# LOC101265522 Aldo_ket_red domain-containing protein in Solanum lycopersicum

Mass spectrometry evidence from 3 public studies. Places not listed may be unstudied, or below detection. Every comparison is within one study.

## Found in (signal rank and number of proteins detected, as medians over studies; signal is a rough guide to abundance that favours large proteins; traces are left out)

  leaf | no. 440 of 2100 (1 study)
  stamen | no. 800 of 2100 (1 study)

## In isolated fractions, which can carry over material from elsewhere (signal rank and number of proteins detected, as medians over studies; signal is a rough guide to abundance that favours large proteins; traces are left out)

  phloem exudate | no. 500 of 1900 (1 study)